Title: MYO4, Myosin-4, Saccharomyces cerevisiae [P32492]

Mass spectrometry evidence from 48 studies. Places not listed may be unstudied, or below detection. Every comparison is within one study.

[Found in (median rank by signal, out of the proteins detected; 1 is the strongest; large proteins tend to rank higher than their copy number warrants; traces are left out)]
* cultured cells  rank 1700 of 3700 (43 studies, middle half 1300 to 2100)

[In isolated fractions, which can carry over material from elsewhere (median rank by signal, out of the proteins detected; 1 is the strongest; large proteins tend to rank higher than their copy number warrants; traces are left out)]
* cultured cells, chromatin  rank 550 of 4300 (2 studies, 540 to 560)
* cultured cells, nucleus  rank 720 of 3400 (1 study)
* cultured cells, carbonate-washed membranes  rank 760 of 2900 (1 study)

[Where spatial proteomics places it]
* actin-associated (UniProt gives bud)  yeast cells
* actin cytoskeleton (UniProt gives bud)  yeast cells

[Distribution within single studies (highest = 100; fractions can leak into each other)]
* fractions of cultured cells: carbonate-washed membranes 100, ER membranes, Rtn1 immunoisolation 81, crude membranes 57, whole 45

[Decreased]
* Zeocin vs untreated, in wild-type cells [chromatin fraction of alpha-factor G1-arrested Saccharomyces cerevisiae cells]: 1.8x (n=3)

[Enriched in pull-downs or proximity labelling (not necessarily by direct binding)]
* Mcm4-GFP pull-down vs untagged control, both untreated [GFP-trap pull-downs from Saccharomyces cerevisiae W303 cells]: 5.3x (n=4)
* Mcm4-GFP pull-down vs untagged control, both with MMS [GFP-trap pull-downs from Saccharomyces cerevisiae W303 cells]: 6.6x (n=3)

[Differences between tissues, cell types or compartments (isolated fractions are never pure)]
* Elo3-isolated ER membranes vs whole cell lysate [Saccharomyces cerevisiae cells expressing Elo3 bait grown in SCD complete medium]: 2.9x higher (n=3)
* Rtn1-isolated ER membranes vs whole cell lysate [Saccharomyces cerevisiae cells expressing Rtn1 bait grown in SCD complete medium]: 3.3x higher (n=3)

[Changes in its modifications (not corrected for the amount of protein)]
* T803 and/or S806 phosphorylation (P32492): nitrogen starvation vs exponential growth, wild type [Saccharomyces cerevisiae wild-type cells grown in synthetic dextrose complete medium]: 2.5x higher (n=6)